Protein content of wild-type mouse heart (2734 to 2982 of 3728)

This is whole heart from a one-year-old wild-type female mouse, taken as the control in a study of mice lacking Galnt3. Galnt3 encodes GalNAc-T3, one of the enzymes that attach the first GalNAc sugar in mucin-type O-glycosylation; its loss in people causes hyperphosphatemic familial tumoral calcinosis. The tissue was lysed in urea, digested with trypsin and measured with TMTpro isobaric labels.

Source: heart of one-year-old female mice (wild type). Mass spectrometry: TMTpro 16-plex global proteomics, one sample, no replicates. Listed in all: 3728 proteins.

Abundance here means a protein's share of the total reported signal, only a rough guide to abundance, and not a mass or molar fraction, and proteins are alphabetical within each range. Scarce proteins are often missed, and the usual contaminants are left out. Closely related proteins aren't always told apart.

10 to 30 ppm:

- Acan
- Acot1
- Acot12
- Agfg2
- Agpat2
- Agps
- Akt2
- Aldh1l2
- Alkbh5
- Alox15
- Ap4e1
- Araf
- Arhgap18
- Armc6
- Asah2
- Asap2
- Atg5
- Atrx
- Bcas3
- Bche
- Bpnt2
- Brd4
- Bri3bp
- C1qb
- Ca12
- Ca14
- Ca5a
- Casp6
- Ccdc25
- Ccdc47
- Ccdc6
- Ccs
- Cd180
- Cd200
- Cd38
- Cd93
- Cdc73
- Cdkn1b
- Cela2a
- Clip2
- Commd10
- Cpne4
- Cpped1
- Crlf3
- Csnk2a2
- Cspg5
- Daam1
- Daam2
- Dcaf8
- Ddx47
- Dgke
- Diaph2
- Dnajc10
- Dnajc2
- Dpp7
- Dr1
- Ecsit
- Eef1e1
- Efr3b
- Elmo2
- Elp3
- Emc4
- Emc7
- Enpp1
- Exoc4
- Exoc5
- Exoc6b
- F10
- F12
- F13b
- Faim
- Fam91a1
- Fblim1
- Fmnl3
- Fmr1
- Foxk1
- Fry
- Gabbr1
- Gak
- Gfus
- Gjb6
- Gne
- Gnpda2
- Golph3
- Gpc1
- Grcc10
- Gsdmd
- Gstm4
- Gtf2a1
- Gtpbp1
- Guf1
- H1-1
- Habp4
- Herc4
- Igf2r
- Itgb5
- Itm2b
- Itpr3
- Itsn1
- Jpt2
- Klc4
- Letmd1
- Lims2
- Lrrc8d
- Lsm14a
- Lsm6
- Lss
- Manba
- Map7
- Mcm4
- Mcpt4
- Mettl3
- Mindy2
- Mlf2
- Mocs1
- Mocs2
- Mon2
- Mre11
- Mrpl11
- Mrpl14
- Mrpl15
- Mrpl9
- Msh2
- Msh6
- Mydgf
- Myo1e
- N4bp1
- Nae1
- Nck1
- Nedd4l
- Nenf
- Nes
- Nfkb1
- Nova1
- Npc1
- Nrp1
- Nudcd2
- Nudt16l1
- Nudt5
- Nup50
- Nup54
- Nxf1
- Osbpl11
- Osgep
- Pafah1b3
- Pald1
- Pawr
- Pdpk1
- Pex11a
- Pi4k2a
- Pithd1
- Plcl1
- Plscr3
- Pm20d1
- Pnpo
- Polr2e
- Polr2h
- Prorsd1
- Prpf31
- Psmg1
- Pycr2
- Pym1
- Rab22a
- Rab27a
- Rab32
- Rab3il1
- Rab9a
- Ranbp3
- Rap1gap2
- Rasgrp2
- Rbm17
- Rhoc
- Rnps1
- Rpa3
- Rprd2
- Rps28
- Rraga
- Rrm1
- Scamp3
- Scfd2
- Sdsl
- Sec61b
- Selenom
- Sema4d
- Serpine2
- Serpinf1
- Sgpl1
- Sh3bgrl2
- Shfl
- Shpk
- Skap2
- Slc12a9
- Slc39a4
- Slit2
- Smarce1
- Snrpd1
- Snw1
- Spart
- Spink1
- Srp9
- Stbd1
- Stx11
- Supt16h
- Syt7
- Tab1
- Tacc2
- Tatdn1
- Tbce
- Tbrg4
- Tex2
- Timm29
- Timm8b
- Tiprl
- Tmem126a
- Tmem126b
- Tmem30a
- Tmem87a
- Tomm5
- Trappc11
- Trappc12
- Trio
- Trip12
- Trir
- Trpv2
- Tsc22d1
- Tspan15
- Ttpa
- Txndc12
- Txndc9
- Ube2z
- Ubp1
- Ubqln4
- Uros
- Usp39
- Vcpip1
- Vmp1
- Vps11
- Vps33a
- Vps50
- Vti1b
- Wdfy3
- Wdr12
- Wnk1
- Xpnpep2
- Xpnpep3
- Xpo5
- Xrcc6
- Zbtb20
- Zranb2